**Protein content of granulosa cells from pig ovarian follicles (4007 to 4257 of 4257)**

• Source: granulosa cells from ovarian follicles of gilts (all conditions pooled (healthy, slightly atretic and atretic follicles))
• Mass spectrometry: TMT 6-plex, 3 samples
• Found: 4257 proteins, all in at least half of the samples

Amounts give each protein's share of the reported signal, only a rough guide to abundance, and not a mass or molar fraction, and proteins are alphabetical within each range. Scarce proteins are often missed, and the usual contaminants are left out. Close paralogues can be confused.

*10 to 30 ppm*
• ACOX2 – Acyl-coenzyme A oxidase
• ADGRG1 – Uncharacterized protein
• AHCYL2 – Adenosylhomocysteinase
• AK5 – Uncharacterized protein
• ANGPTL4 – Angiopoietin-related protein 4
• APLF – Uncharacterized protein
• APTX – Aprataxin
• ARHGAP10 – Uncharacterized protein
• ARMC1 – Armadillo repeat-containing protein 1
• ATP6V1F – V-type proton ATPase subunit F
• BST1 – Uncharacterized protein
• C12orf43 – Protein CUSTOS
• C5orf51 – Uncharacterized protein
• CCDC127 – Coiled-coil domain-containing protein 127
• CCDC86 – Uncharacterized protein
• CLIC1 – Chloride intracellular channel protein 1
• CLIP1 – Uncharacterized protein
• COG1 – Uncharacterized protein
• CSRP2 – Uncharacterized protein
• CYBB – NADPH oxidase 2
• CYR61 – Uncharacterized protein
• DHX37 – Uncharacterized protein
• ECHDC3 – Uncharacterized protein
• EPHB2 – Uncharacterized protein
• ERBB2 – Receptor protein-tyrosine kinase
• EXOSC8 – Exosome complex component RRP43
• F1RHG3 – Methyltransferase-like protein
• F1S6P1 – Uncharacterized protein
• FABP5 – Epidermal fatty acid-binding protein
• FAM65B – Rho family-interacting cell polarization regulator 2
• FLAD1 – Uncharacterized protein
• GIMAP2 – Uncharacterized protein
• GNAI1 – Uncharacterized protein
• GSPT2 – Uncharacterized protein
• GTPBP10 – Uncharacterized protein
• HDAC3 – Histone deacetylase
• HECTD1 – Uncharacterized protein
• HSD17B7 – Uncharacterized protein
• I3L5I0 – Uncharacterized protein
• I3L717 – Uncharacterized protein
• I3L9A2 – Phospholipid-transporting ATPase
• I3LVP5 – Uncharacterized protein
• IFT122 – Uncharacterized protein
• ING4 – Inhibitor of growth protein
• ITM2B – Integral membrane protein 2B
• KIF2C – Kinesin-like protein
• LOC100154243 – Sorting nexin
• LOC100511626 – RNA-binding protein 27
• LOC100513223 – Centrosomal protein of 170 kDa
• LOC100513467 – Uncharacterized protein
• LOC100514323 – Uncharacterized protein
• LOC100516342 – Tetratricopeptide repeat protein 21B
• LOC100523276 – GH3 domain containing
• LOC100620926 – Transcription initiation factor TFIID subunit
• LOC100738669 – Neural cell expressed, developmentally down-regulated 9
• LOC102161705 – Uncharacterized protein
• LOC102163999 – Uncharacterized protein
• LOC397248 – Voltage-gated potassium channel subunit beta-2
• LRP10 – Uncharacterized protein
• LRSAM1 – Uncharacterized protein
• MAPKBP1 – Uncharacterized protein
• MOBKL3 – MOB-like protein phocein
• MOCS3 – Adenylyltransferase and sulfurtransferase MOCS3
• MPND – Uncharacterized protein
• MT-ND2 – NADH-ubiquinone oxidoreductase chain 2
• MTMR1 – Uncharacterized protein
• MTPAP – Uncharacterized protein
• NCOA7 – Uncharacterized protein
• NUF2 – Uncharacterized protein
• PCDHGB4 – Uncharacterized protein
• PIGO – Uncharacterized protein
• PLK1 – Serine/threonine-protein kinase PLK
• PLS1 – Uncharacterized protein
• POMGNT1 – Uncharacterized protein
• POMT2 – Uncharacterized protein
• POP7 – Uncharacterized protein
• PPP1R16A – Uncharacterized protein
• PPP1R9B – Uncharacterized protein
• PSEN2 – Presenilin-2
• RBM27 – Uncharacterized protein
• RPP25L – Uncharacterized protein
• SCAF4 – Uncharacterized protein
• SDHAF2 – Succinate dehydrogenase assembly factor 2, mitochondrial
• SEMA5A – Uncharacterized protein
• SF3B3 – Splicing factor 3B subunit 3
• SLA-DQB – SLA class II histocompatibility antigen, DQ haplotype D beta chain
• SLX4 – Uncharacterized protein
• SMARCA2 – Uncharacterized protein
• SPATA5L1 – ATPase family gene 2 protein homolog B
• SSSCA1 – Sjoegren syndrome/scleroderma autoantigen 1 isoform 1
• TAOK2 – Uncharacterized protein
• TBC1D8B – Uncharacterized protein
• TBL1X – Uncharacterized protein
• TDP1 – Uncharacterized protein
• TNPO2 – Uncharacterized protein
• TPST1 – Uncharacterized protein
• TRIM36 – Uncharacterized protein
• TSPYL1 – Uncharacterized protein
• UBR1 – Uncharacterized protein
• UBR3 – E3 ubiquitin-protein ligase
• VPS35L – VPS35 endosomal protein-sorting factor-like
• VPS45 – Uncharacterized protein
• WASL – Uncharacterized protein
• YEATS2 – Uncharacterized protein
• ZMYND11 – Uncharacterized protein
• ZNF746 – Uncharacterized protein

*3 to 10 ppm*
• AATF – Uncharacterized protein
• ABCC3 – Uncharacterized protein
• ACP2 – Uncharacterized protein
• ACSS2 – Uncharacterized protein
• ACYP1 – Acylphosphatase-1
• AGL – Glycogen debranching enzyme
• AMACR – Uncharacterized protein
• AP2S1 – Uncharacterized protein
• AR – Androgen receptor
• ATAD1 – Uncharacterized protein
• ATP6V1D – Uncharacterized protein
• AUH – Uncharacterized protein
• B3GNT3 – Hexosyltransferase
• B4GALT4 – Beta-1,4-galactosyltransferase
• b4GalT7 – Beta1,4-galactosyltransferase 7
• BLOC1S4 – Uncharacterized protein
• C2 – Uncharacterized protein
• CADM4 – Uncharacterized protein
• CAMSAP3 – Uncharacterized protein
• CD61 – Integrin beta
• CEP41 – Uncharacterized protein
• CHSY1 – Uncharacterized protein
• CSK – Tyrosine-protein kinase
• CTIF – Uncharacterized protein
• DDX56 – Uncharacterized protein
• DNPEP – Uncharacterized protein
• DPY19L1 – Uncharacterized protein
• DSTYK – Uncharacterized protein
• DUSP3 – Uncharacterized protein
• EME1 – Uncharacterized protein
• ENOPH1 – Uncharacterized protein
• F1RQS3 – Uncharacterized protein
• F1RS09 – Torsin
• F1SNZ5 – leucine--tRNA ligase
• FAF1 – Uncharacterized protein
• FAM234A – Uncharacterized protein
• FUT11 – Uncharacterized protein
• FYN – Tyrosine-protein kinase Fyn
• GALT – Galactose-1-phosphate uridylyltransferase
• GFM2 – Ribosome-releasing factor 2, mitochondrial
• GMPPA – Mannose-1-phosphate guanylyltransferase regulatory subunit alpha
• GPSM2 – Uncharacterized protein
• GSTCD – Uncharacterized protein
• HACL1 – 2-hydroxyacyl-CoA lyase 1
• HMGXB4 – Uncharacterized protein
• I3L8V3 – Uncharacterized protein
• I3LA81 – Uncharacterized protein
• I3LCF5 – N-acetylglucosamine-1-phosphotransferase subunits alpha/beta
• I3LD45 – Uncharacterized protein
• I3LFC8 – Uncharacterized protein
• I3LML9 – Uncharacterized protein
• I3LSH7 – Uncharacterized protein
• IKBKB – Uncharacterized protein
• ING2 – Inhibitor of growth protein
• INSL3 – Insulin-like 3
• IPO8 – Uncharacterized protein
• IREB2 – Iron-responsive element-binding protein 2
• JAKMIP1 – Uncharacterized protein
• JMY – Uncharacterized protein
• KCTD10 – Uncharacterized protein
• KMT2B – Uncharacterized protein
• LIN54 – Uncharacterized protein
• LOC100152693 – Uncharacterized protein
• LOC100153430 – NudC domain-containing protein 1
• LOC100156117 – Intraflagellar transport protein 81 homolog
• LOC100157559 – Vesicle transport through interaction with t-SNAREs homolog 1A
• LOC100512344 – Oxidation resistance 1
• LOC100518519 – Uncharacterized protein
• LOC100521020 – Coiled-coil and C2 domain-containing protein 1B
• LOC100526126 – Uncharacterized protein
• LOC100624427 – Uncharacterized protein
• LPIN1 – Uncharacterized protein
• MAD2L1 – Uncharacterized protein
• MAGI1 – Uncharacterized protein
• MEX3D – Uncharacterized protein
• MGRN1 – Uncharacterized protein
• MICOS13 – MICOS complex subunit MIC13
• MRPL17 – Uncharacterized protein
• MRPL4 – Uncharacterized protein
• MRPL48 – Uncharacterized protein
• MSRB2 – Uncharacterized protein
• MTARC1 – Mitochondrial amidoxime reducing component 1
• NAP1L3 – Uncharacterized protein
• NCOA4 – Uncharacterized protein
• NECAP2 – Uncharacterized protein
• NFKB2 – Uncharacterized protein
• OTULIN – Uncharacterized protein
• P2RX4 – P2X purinoceptor
• PCCA – Propionyl-CoA carboxylase alpha chain, mitochondrial
• PLSCR1 – Phospholipid scramblase
• PRRC1 – Uncharacterized protein
• PTGIS – Uncharacterized protein
• PWP2 – Uncharacterized protein
• PYGB – Alpha-1,4 glucan phosphorylase
• RASA1 – Uncharacterized protein
• REL – Uncharacterized protein
• REXO5 – RNA exonuclease 5
• RNF123 – Uncharacterized protein
• RNF2 – Uncharacterized protein
• RRP8 – Uncharacterized protein
• RUFY3 – Uncharacterized protein
• SAV1 – Uncharacterized protein
• SELO – Selenoprotein O
• SLC12A9 – Uncharacterized protein
• SLC20A2 – Phosphate transporter
• SLC2A8 – Uncharacterized protein
• SLC9A3R2 – Na(+)/H(+) exchange regulatory cofactor NHE-RF
• SMYD5 – Uncharacterized protein
• SNX15 – Uncharacterized protein
• SOGA1 – Microtubule crosslinking factor 2
• STAM2 – Uncharacterized protein
• Suv39h2 – Suppressor of variegation 3-9-like protein 2
• SZT2 – Uncharacterized protein
• TANC1 – Uncharacterized protein
• TANC2 – Uncharacterized protein
• TBC1D10A – Uncharacterized protein
• TDP2 – Uncharacterized protein
• TGS1 – Uncharacterized protein
• THBD – Uncharacterized protein
• TRIM26 – Tripartite motif-containing protein 26
• TSEN34 – tRNA-splicing endonuclease subunit Sen34
• TTC5 – Uncharacterized protein
• UBE2G2 – Uncharacterized protein
• UBLCP1 – Uncharacterized protein
• UFSP2 – Uncharacterized protein
• ULK1 – Uncharacterized protein
• WDR24 – Uncharacterized protein
• WDR7 – Uncharacterized protein
• WDTC1 – Uncharacterized protein
• ZBTB21 – Uncharacterized protein
• ZGPAT – Uncharacterized protein
• ZHX2 – Uncharacterized protein
• ZNF250 – Uncharacterized protein
• ZNF330 – Uncharacterized protein
• ZNF668 – Uncharacterized protein

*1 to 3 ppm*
• CCDC102A – Uncharacterized protein
• CDKN2C – Uncharacterized protein
• DROSHA – Uncharacterized protein
• GIT1 – GIT ArfGAP 1
• IFT27 – Uncharacterized protein
• LOC100737015 – Kinesin-like protein
• RRS1 – Uncharacterized protein
• SH3GLB2 – Uncharacterized protein
• TRAF6 – TNF receptor-associated factor 6

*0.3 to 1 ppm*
• NFYB – Uncharacterized protein